# NDUFA6 – NADH dehydrogenase [ubiquinone] 1 alpha subcomplex subunit 6 in Cavia porcellus

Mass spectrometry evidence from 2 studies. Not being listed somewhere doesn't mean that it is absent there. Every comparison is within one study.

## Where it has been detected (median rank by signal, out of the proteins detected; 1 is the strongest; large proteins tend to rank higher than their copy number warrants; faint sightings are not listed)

* cochlea — rank 610 of 1300 (1 study)
* retina — rank 2500 of 6600 (1 study)
* sclera — rank 2800 of 6100 (1 study)
* choroid — rank 3100 of 6700 (1 study)